PRDX4 Thioredoxin domain-containing protein in Cavia porcellus

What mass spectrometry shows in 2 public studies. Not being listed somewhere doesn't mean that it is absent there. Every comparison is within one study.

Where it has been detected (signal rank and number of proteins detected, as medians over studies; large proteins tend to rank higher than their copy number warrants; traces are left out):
• cochlea; #340 of 1300 (1 study)
• sclera; #1500 of 6100 (1 study)
• choroid; #1900 of 6700 (1 study)
• retina; #2000 of 6600 (1 study)